Schizosaccharomyces pombe pyk1 (Pyruvate kinase)

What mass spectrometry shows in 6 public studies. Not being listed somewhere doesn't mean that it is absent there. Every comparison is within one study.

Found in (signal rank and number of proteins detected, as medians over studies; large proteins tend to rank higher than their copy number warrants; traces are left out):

cultured cells [no. 12 of 1800 (4 studies, 10 to 23)]

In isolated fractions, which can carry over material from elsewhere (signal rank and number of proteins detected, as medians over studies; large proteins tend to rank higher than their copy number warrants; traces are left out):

cultured cells, culture medium [no. 34 of 2800 (1 study)]

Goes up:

Schizosaccharomyces pombe whole-cell lysates; phosphate-free medium for 8 h vs before starvation: 1.4x
Schizosaccharomyces pombe whole-cell lysates; phosphate-free medium for 12 h vs before starvation: 1.5x
Schizosaccharomyces pombe whole-cell lysates; phosphate-free medium for 24 h vs before starvation: 1.5x
culture medium of Schizosaccharomyces pombe cells grown in defined synthetic medium for 12 h; phosphate starvation for 12 h vs phosphate-replete medium: 1.7x (n=3)